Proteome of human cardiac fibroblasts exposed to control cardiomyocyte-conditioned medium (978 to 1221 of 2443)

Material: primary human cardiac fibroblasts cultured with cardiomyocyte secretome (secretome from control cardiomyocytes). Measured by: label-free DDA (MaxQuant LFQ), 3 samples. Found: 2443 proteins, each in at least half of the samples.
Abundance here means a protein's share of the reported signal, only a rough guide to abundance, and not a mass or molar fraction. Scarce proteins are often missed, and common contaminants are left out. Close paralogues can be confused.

978. EIF3F (Eukaryotic translation initiation factor 3 subunit F)  98 ppm
979. LMCD1 (LIM and cysteine-rich domains protein 1)  98 ppm
980. NCKAP1 (Nck-associated protein 1)  98 ppm
981. RBM3 (RNA-binding protein 3)  98 ppm
982. TOMM70 (Mitochondrial import receptor subunit TOM70)  98 ppm
983. UBA6 (Ubiquitin-like modifier-activating enzyme 6)  98 ppm
984. CCN2 (CCN family member 2)  98 ppm
985. ALDH7A1 (Alpha-aminoadipic semialdehyde dehydrogenase)  98 ppm
986. STX7 (Syntaxin-7)  98 ppm
987. GAA (Lysosomal alpha-glucosidase)  97 ppm
988. NUDC (Nuclear migration protein nudC)  97 ppm
989. SMS (Spermine synthase)  97 ppm
990. PDLIM2 (PDZ and LIM domain protein 2)  97 ppm
991. TRA2B (Transformer-2 protein homolog beta)  96 ppm
992. TARDBP (TAR DNA-binding protein 43)  96 ppm
993. GNPNAT1 (Glucosamine 6-phosphate N-acetyltransferase)  96 ppm
994. TPP2 (Tripeptidyl-peptidase 2)  95 ppm
995. EMD (Emerin)  95 ppm
996. ATP2B4 (Plasma membrane calcium-transporting ATPase 4)  95 ppm
997. SCRN1 (Secernin-1)  95 ppm
998. UBA2 (SUMO-activating enzyme subunit 2)  95 ppm
999. ATP5MF (ATP synthase F(0) complex subunit f, mitochondrial)  95 ppm
1000. FUBP3 (Far upstream element-binding protein 3)  95 ppm
1001. SEC24C (Protein transport protein Sec24C)  94 ppm
1002. GPX4 (Phospholipid hydroperoxide glutathione peroxidase GPX4)  94 ppm
1003. TP53I3 (Quinone oxidoreductase PIG3)  94 ppm
1004. BZW1 (eIF5-mimic protein 2)  94 ppm
1005. FKBP11 (Peptidyl-prolyl cis-trans isomerase FKBP11)  94 ppm
1006. EIF2S2 (Eukaryotic translation initiation factor 2 subunit 2)  94 ppm
1007. RANGAP1 (Ran GTPase-activating protein 1)  94 ppm
1008. ECE1 (Endothelin-converting enzyme 1)  94 ppm
1009. NIPSNAP3A (Protein NipSnap homolog 3A)  94 ppm
1010. COL4A1 (Collagen alpha-1(IV) chain)  94 ppm
1011. CAT (Catalase)  93 ppm
1012. COL4A2 (Collagen alpha-2(IV) chain)  93 ppm
1013. GALNT1 (Polypeptide N-acetylgalactosaminyltransferase 1)  93 ppm
1014. BLMH (Bleomycin hydrolase)  92 ppm
1015. SFXN1 (Sideroflexin-1)  92 ppm
1016. TAF15 (TATA-binding protein-associated factor 2N)  92 ppm
1017. ACTR1B (Beta-centractin)  92 ppm
1018. PUF60 (Poly(U)-binding-splicing factor PUF60)  92 ppm
1019. AIFM1 (Apoptosis-inducing factor 1, mitochondrial)  91 ppm
1020. ARFGAP3 (ADP-ribosylation factor GTPase-activating protein 3)  91 ppm
1021. SERPINB9 (Serpin B9)  91 ppm
1022. COPS6 (COP9 signalosome complex subunit 6)  91 ppm
1023. RTRAF (RNA transcription, translation and transport factor protein)  91 ppm
1024. LAMTOR1 (Ragulator complex protein LAMTOR1)  91 ppm
1025. ECPAS (Proteasome adapter and scaffold protein ECM29)  90 ppm
1026. LETM1 (Mitochondrial proton/calcium exchanger protein)  90 ppm
1027. RHOC (Rho-related GTP-binding protein RhoC)  90 ppm
1028. CSNK2A1/CSNK2A3 (Casein kinase II subunit alpha)  90 ppm
1029. GATD3 (Glutamine amidotransferase-like class 1 domain-containing protein 3, mitochondrial)  90 ppm
1030. AP2S1 (AP-2 complex subunit sigma)  90 ppm
1031. TSN (Translin)  90 ppm
1032. DYNC1LI2 (Cytoplasmic dynein 1 light intermediate chain 2)  90 ppm
1033. C1QBP (Complement component 1 Q subcomponent-binding protein, mitochondrial)  89 ppm
1034. TMPO (Lamina-associated polypeptide 2, isoforms beta/gamma)  89 ppm
1035. PCNA (Proliferating cell nuclear antigen)  89 ppm
1036. THRAP3 (Thyroid hormone receptor-associated protein 3)  89 ppm
1037. SNRPA (U1 small nuclear ribonucleoprotein A)  89 ppm
1038. G3BP2 (Ras GTPase-activating protein-binding protein 2)  89 ppm
1039. PITRM1 (Presequence protease, mitochondrial)  89 ppm
1040. COL5A2 (Collagen alpha-2(V) chain)  89 ppm
1041. PPP3CA (Protein phosphatase 3 catalytic subunit alpha)  89 ppm
1042. MPRIP (Myosin phosphatase Rho-interacting protein)  88 ppm
1043. SRP9 (Signal recognition particle 9 kDa protein)  88 ppm
1044. CD63 (CD63 antigen)  88 ppm
1045. TM9SF3 (Transmembrane 9 superfamily member 3)  88 ppm
1046. SDHA (Succinate dehydrogenase [ubiquinone] flavoprotein subunit, mitochondrial)  88 ppm
1047. MAPK3 (Mitogen-activated protein kinase 3)  88 ppm
1048. REXO2 (Oligoribonuclease, mitochondrial)  87 ppm
1049. PFKM (ATP-dependent 6-phosphofructokinase, muscle type)  87 ppm
1050. UBE2I (SUMO-conjugating enzyme UBC9)  87 ppm
1051. ACAA1 (3-ketoacyl-CoA thiolase, peroxisomal)  87 ppm
1052. AP1B1 (AP-1 complex subunit beta-1)  87 ppm
1053. AKR7A2 (Aflatoxin B1 aldehyde reductase member 2)  87 ppm
1054. GLIPR2 (Golgi-associated plant pathogenesis-related protein 1)  86 ppm
1055. MTDH (Protein LYRIC)  86 ppm
1056. NCEH1 (Neutral cholesterol ester hydrolase 1)  86 ppm
1057. ADSL (Adenylosuccinate lyase)  86 ppm
1058. FKBP5 (Peptidyl-prolyl cis-trans isomerase FKBP5)  86 ppm
1059. BLVRA (Biliverdin reductase A)  86 ppm
1060. NIT2 (Omega-amidase NIT2)  86 ppm
1061. LAMP2 (Lysosome-associated membrane glycoprotein 2)  85 ppm
1062. TGFB1I1 (Transforming growth factor beta-1-induced transcript 1 protein)  85 ppm
1063. SEMA3C (Semaphorin-3C)  85 ppm
1064. NDUFV1 (NADH dehydrogenase [ubiquinone] flavoprotein 1, mitochondrial)  85 ppm
1065. SGSH (N-sulphoglucosamine sulphohydrolase)  85 ppm
1066. EIF2A (Eukaryotic translation initiation factor 2A)  84 ppm
1067. SAFB (Scaffold attachment factor B1)  84 ppm
1068. CD81 (CD81 antigen)  84 ppm
1069. FAH (Fumarylacetoacetase)  84 ppm
1070. PRSS23 (Serine protease 23)  84 ppm
1071. GOLGB1 (Golgin subfamily B member 1)  84 ppm
1072. PTPN1 (Tyrosine-protein phosphatase non-receptor type 1)  84 ppm
1073. ENAH (Protein enabled homolog)  84 ppm
1074. FAM120A (Constitutive coactivator of PPAR-gamma-like protein 1)  84 ppm
1075. KANK2 (KN motif and ankyrin repeat domain-containing protein 2)  83 ppm
1076. RBBP7 (Histone-binding protein RBBP7)  83 ppm
1077. OPTN (Optineurin)  83 ppm
1078. SNRPE (Small nuclear ribonucleoprotein E)  83 ppm
1079. DAZAP1 (DAZ-associated protein 1)  83 ppm
1080. SRPRA (Signal recognition particle receptor subunit alpha)  83 ppm
1081. LRRC47 (Leucine-rich repeat-containing protein 47)  83 ppm
1082. AP3M1 (AP-3 complex subunit mu-1)  82 ppm
1083. NDUFA9 (NADH dehydrogenase [ubiquinone] 1 alpha subcomplex subunit 9, mitochondrial)  82 ppm
1084. GBF1 (Golgi-specific brefeldin A-resistance guanine nucleotide exchange factor 1)  82 ppm
1085. SQSTM1 (Sequestosome-1)  82 ppm
1086. RTN3 (Reticulon-3)  82 ppm
1087. PDCD5 (Programmed cell death protein 5)  81 ppm
1088. GSTM3 (Glutathione S-transferase Mu 3)  81 ppm
1089. ALDH2 (Aldehyde dehydrogenase, mitochondrial)  81 ppm
1090. GPS1 (COP9 signalosome complex subunit 1)  81 ppm
1091. CD109 (CD109 antigen)  81 ppm
1092. NAP1L4 (Nucleosome assembly protein 1-like 4)  81 ppm
1093. PHLDB1 (Pleckstrin homology-like domain family B member 1)  80 ppm
1094. NDUFS2 (NADH dehydrogenase [ubiquinone] iron-sulfur protein 2, mitochondrial)  80 ppm
1095. CCDC47 (PAT complex subunit CCDC47)  80 ppm
1096. CARS1 (Cysteine--tRNA ligase, cytoplasmic)  80 ppm
1097. TMEM165 (Putative divalent cation/proton antiporter TMEM165)  80 ppm
1098. ARL1 (ADP-ribosylation factor-like protein 1)  79 ppm
1099. DDX46 (Probable ATP-dependent RNA helicase DDX46)  79 ppm
1100. RSL1D1 (Ribosomal L1 domain-containing protein 1)  79 ppm
1101. PPP1R12A (Protein phosphatase 1 regulatory subunit 12A)  79 ppm
1102. NUDT21 (Cleavage and polyadenylation specificity factor subunit 5)  79 ppm
1103. BAG2 (BAG family molecular chaperone regulator 2)  79 ppm
1104. ATP5MK (ATP synthase F(0) complex subunit k, mitochondrial)  79 ppm
1105. YKT6 (Synaptobrevin homolog YKT6)  79 ppm
1106. COX6C (Cytochrome c oxidase subunit 6C)  79 ppm
1107. UFL1 (E3 UFM1-protein ligase 1)  79 ppm
1108. ACTA2/ACTG2 (Actin, aortic smooth muscle)  78 ppm, seen in 2 of 3
1109. SH3GLB1 (Endophilin-B1)  78 ppm
1110. CKAP5 (Cytoskeleton-associated protein 5)  78 ppm
1111. FSTL1 (Follistatin-related protein 1)  78 ppm
1112. PPA2 (Inorganic pyrophosphatase 2, mitochondrial)  78 ppm
1113. PXN (Paxillin)  78 ppm
1114. DDAH2 (Putative hydrolase DDAH2)  77 ppm
1115. NDUFA8 (NADH dehydrogenase [ubiquinone] 1 alpha subcomplex subunit 8)  77 ppm
1116. NDUFA10 (NADH dehydrogenase [ubiquinone] 1 alpha subcomplex subunit 10, mitochondrial)  77 ppm
1117. POFUT1 (GDP-fucose protein O-fucosyltransferase 1)  77 ppm
1118. BUB3 (Mitotic checkpoint protein BUB3)  77 ppm
1119. SNX12 (Sorting nexin-12)  76 ppm
1120. HMGCS1 (Hydroxymethylglutaryl-CoA synthase, cytoplasmic)  76 ppm
1121. GUK1 (Guanylate kinase)  76 ppm
1122. RBM8A (RNA-binding protein 8A)  76 ppm
1123. ME2 (NAD-dependent malic enzyme, mitochondrial)  76 ppm
1124. UROD (Uroporphyrinogen decarboxylase)  76 ppm
1125. FNDC3B (Fibronectin type III domain-containing protein 3B)  76 ppm
1126. LIPA (Lysosomal acid lipase/cholesteryl ester hydrolase)  75 ppm
1127. NAA15 (N-alpha-acetyltransferase 15, NatA auxiliary subunit)  75 ppm
1128. CCAR2 (Cell cycle and apoptosis regulator protein 2)  75 ppm
1129. PRKAR2A (cAMP-dependent protein kinase type II-alpha regulatory subunit)  75 ppm
1130. SYNE1 (Nesprin-1)  74 ppm
1131. PCK2 (Phosphoenolpyruvate carboxykinase [GTP], mitochondrial)  74 ppm
1132. PRKCA (Protein kinase C alpha type)  74 ppm
1133. PRKACA (cAMP-dependent protein kinase catalytic subunit alpha)  74 ppm
1134. FAF2 (FAS-associated factor 2)  74 ppm
1135. EMC1 (ER membrane protein complex subunit 1)  74 ppm
1136. GNA11 (Guanine nucleotide-binding protein subunit alpha-11)  74 ppm
1137. CRK (Adapter molecule crk)  74 ppm
1138. MPST (3-mercaptopyruvate sulfurtransferase)  74 ppm
1139. NRAS (GTPase NRas)  74 ppm
1140. SLC25A1 (Tricarboxylate transport protein, mitochondrial)  74 ppm
1141. NRCAM (Neuronal cell adhesion molecule)  73 ppm
1142. AP1M1 (AP-1 complex subunit mu-1)  73 ppm
1143. ANP32A (Acidic leucine-rich nuclear phosphoprotein 32 family member A)  73 ppm, seen in 2 of 3
1144. LAMTOR3 (Ragulator complex protein LAMTOR3)  73 ppm
1145. EHD4 (EH domain-containing protein 4)  73 ppm
1146. PRAF2 (PRA1 family protein 2)  73 ppm
1147. GNAS (Guanine nucleotide-binding protein G(s) subunit alpha isoforms XLas)  73 ppm
1148. SF3A1 (Splicing factor 3A subunit 1)  73 ppm
1149. EIF5 (Eukaryotic translation initiation factor 5)  73 ppm
1150. LTBP2 (Latent-transforming growth factor beta-binding protein 2)  72 ppm
1151. SRSF6 (Serine/arginine-rich splicing factor 6)  72 ppm
1152. SRP14 (Signal recognition particle 14 kDa protein)  72 ppm, seen in 2 of 3
1153. SNX3 (Sorting nexin-3)  72 ppm
1154. GMPS (GMP synthase [glutamine-hydrolyzing])  72 ppm
1155. TJP1 (Tight junction protein 1)  72 ppm
1156. EDF1 (Endothelial differentiation-related factor 1)  72 ppm
1157. SRRM2 (Serine/arginine repetitive matrix protein 2)  72 ppm
1158. TUBA4A (Tubulin alpha-4A chain)  72 ppm
1159. VPS4B (Vacuolar protein sorting-associated protein 4B)  71 ppm
1160. TMEM263 (Transmembrane protein 263)  71 ppm
1161. ARSA (Arylsulfatase A)  71 ppm
1162. U2AF2 (Splicing factor U2AF 65 kDa subunit)  71 ppm
1163. ACADM (Medium-chain specific acyl-CoA dehydrogenase, mitochondrial)  71 ppm
1164. ADK (Adenosine kinase)  71 ppm
1165. PPFIBP1 (Liprin-beta-1)  71 ppm
1166. ZNF185 (Zinc finger protein 185)  71 ppm
1167. SUGT1 (Protein SGT1 homolog)  71 ppm
1168. OLA1 (Obg-like ATPase 1)  71 ppm
1169. MYO6 (Unconventional myosin-VI)  70 ppm
1170. ABCC1 (Multidrug resistance-associated protein 1)  70 ppm
1171. MTHFD1L (Monofunctional C1-tetrahydrofolate synthase, mitochondrial)  70 ppm
1172. PDHA1 (Pyruvate dehydrogenase E1 component subunit alpha, somatic form, mitochondrial)  70 ppm
1173. GBP1 (Guanylate-binding protein 1)  70 ppm
1174. MCTS1/MCTS2 (Malignant T-cell-amplified sequence 1)  70 ppm
1175. SNRNP70 (U1 small nuclear ribonucleoprotein 70 kDa)  69 ppm
1176. EIF4B (Eukaryotic translation initiation factor 4B)  69 ppm
1177. ARPC5L (Actin-related protein 2/3 complex subunit 5-like protein)  69 ppm
1178. METAP2 (Methionine aminopeptidase 2)  69 ppm
1179. MYO1D (Unconventional myosin-Id)  69 ppm
1180. RBBP4 (Histone-binding protein RBBP4)  69 ppm
1181. NMT1 (Glycylpeptide N-tetradecanoyltransferase 1)  69 ppm
1182. TRAP1 (Heat shock protein 75 kDa, mitochondrial)  68 ppm
1183. RER1 (Protein RER1)  68 ppm
1184. NDUFB10 (NADH dehydrogenase [ubiquinone] 1 beta subcomplex subunit 10)  68 ppm
1185. RAB5A (Ras-related protein Rab-5A)  68 ppm
1186. COPE (Coatomer subunit epsilon)  68 ppm
1187. ZC3HAV1 (Zinc finger CCCH-type antiviral protein 1)  68 ppm
1188. NIPSNAP1 (Protein NipSnap homolog 1)  68 ppm
1189. PSME3 (Proteasome activator complex subunit 3)  68 ppm
1190. SKIC8 (Superkiller complex protein 8)  68 ppm
1191. GNAI3 (Guanine nucleotide-binding protein G(i) subunit alpha-3)  68 ppm
1192. PTGES3 (Prostaglandin E synthase 3)  68 ppm
1193. ICAM1 (Intercellular adhesion molecule 1)  67 ppm
1194. CACNA2D1 (Voltage-dependent calcium channel subunit alpha-2/delta-1)  67 ppm
1195. DCTN4 (Dynactin subunit 4)  67 ppm
1196. OSBPL8 (Oxysterol-binding protein-related protein 8)  67 ppm
1197. COTL1 (Coactosin-like protein)  67 ppm
1198. MICAL1 ([F-actin]-monooxygenase MICAL1)  67 ppm
1199. HMOX2 (Heme oxygenase 2)  67 ppm
1200. NUP93 (Nuclear pore complex protein Nup93)  67 ppm
1201. GPD2 (Glycerol-3-phosphate dehydrogenase, mitochondrial)  66 ppm
1202. BCLAF1 (Bcl-2-associated transcription factor 1)  66 ppm
1203. SRP54 (Signal recognition particle subunit SRP54)  66 ppm
1204. SYNPO (Synaptopodin)  66 ppm
1205. SEC61G (Protein transport protein Sec61 subunit gamma)  66 ppm
1206. EIF4E (Eukaryotic translation initiation factor 4E)  66 ppm
1207. SEC11A (Signal peptidase complex catalytic subunit SEC11A)  66 ppm
1208. FBLN1 (Fibulin-1)  66 ppm
1209. CSRP2 (Cysteine and glycine-rich protein 2)  66 ppm
1210. PARP4 (Protein mono-ADP-ribosyltransferase PARP4)  66 ppm
1211. MYH7/MYH6 (Myosin-7)  65 ppm
1212. SNU13 (NHP2-like protein 1)  65 ppm
1213. ARF5 (ADP-ribosylation factor 5)  65 ppm
1214. PPT1 (Palmitoyl-protein thioesterase 1)  65 ppm
1215. PAFAH1B2 (Platelet-activating factor acetylhydrolase IB subunit alpha2)  65 ppm
1216. RAP1GDS1 (Rap1 GTPase-GDP dissociation stimulator 1)  65 ppm
1217. SLC25A12 (Electrogenic aspartate/glutamate antiporter SLC25A12, mitochondrial)  65 ppm
1218. UBE2K (Ubiquitin-conjugating enzyme E2 K)  65 ppm
1219. BPGM (Bisphosphoglycerate mutase)  65 ppm
1220. USP9X (Ubiquitin carboxyl-terminal hydrolase 9X)  64 ppm
1221. CLINT1 (Clathrin interactor 1)  64 ppm